## SLM4 (Protein SLM4) in Saccharomyces cerevisiae

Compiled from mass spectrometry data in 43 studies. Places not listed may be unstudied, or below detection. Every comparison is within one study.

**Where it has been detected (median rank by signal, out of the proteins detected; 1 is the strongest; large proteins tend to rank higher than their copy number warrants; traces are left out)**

  meiotic cells	#1700 of 2600 (1 study)
  cultured cells	#2100 of 3700 (35 studies, middle half 1900 to 2300)

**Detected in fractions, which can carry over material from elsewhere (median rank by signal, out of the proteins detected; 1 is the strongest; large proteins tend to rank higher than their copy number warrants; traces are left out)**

  cultured cells, vacuoles	#390 of 2000 (2 studies, 310 to 480)
  cultured cells, nucleus	#770 of 3300 (1 study)
  cultured cells, 6,000 g pellet	#860 of 4000 (1 study)

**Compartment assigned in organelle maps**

  vacuole	yeast cells

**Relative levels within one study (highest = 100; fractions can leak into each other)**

  fractions of cultured cells: 6,000 g pellet 100, 3,000 g pellet 52, 1,000 g pellet 43, 12,000 g pellet 34, down to cytosol 3

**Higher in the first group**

  Zeocin vs untreated, in wild-type cells, in chromatin fraction of alpha-factor G1-arrested Saccharomyces cerevisiae cells: 1.3-fold (n=3)

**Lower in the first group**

  Hsf1 depletion with Msn2/Msn4 deletion vs wild type, at 42 °C for 60 min, in Saccharomyces cerevisiae cells: 3.7-fold (n=3)
  atg13 deletion vs wild type, both under nitrogen starvation, in Saccharomyces cerevisiae W303-derived yeast cells: 2-fold (n=3)
  atg13 pho81 double deletion vs wild type, both under nitrogen starvation, in Saccharomyces cerevisiae W303-derived yeast cells: 1.9-fold (n=3)
  desiccated and rehydrated soluble fraction vs total lysate, in clarified lysate of Saccharomyces cerevisiae BY4742 cells from log-phase culture: 1.6-fold (n=3)

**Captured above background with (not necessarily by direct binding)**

  ALFA-tagged Lcb1 lacking transmembrane helix 1 pull-down vs untagged control pull-down, in anti-ALFA pull-downs from Saccharomyces cerevisiae cells: 2.5-fold (n=3)